Staphylococcus aureus SAUSA300_2273 (Na+/H+ antiporter family protein) [A0A0H2XHM4]

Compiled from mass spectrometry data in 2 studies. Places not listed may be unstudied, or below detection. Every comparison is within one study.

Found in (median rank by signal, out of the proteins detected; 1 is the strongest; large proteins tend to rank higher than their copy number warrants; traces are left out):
cultured cells [#1100 of 1900 (1 study)]

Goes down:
6 µM L15 (5 h) vs DMSO — Staphylococcus aureus USA300 Lac (JE2) cells — 1.7× (n=4)
6 h vs 3 h of growth — cells of Staphylococcus aureus USA300 LAC grown in TSB — 1.6× (n=4)
16 h vs 3 h of growth — cells of Staphylococcus aureus USA300 LAC grown in TSB — 2.1× (n=4)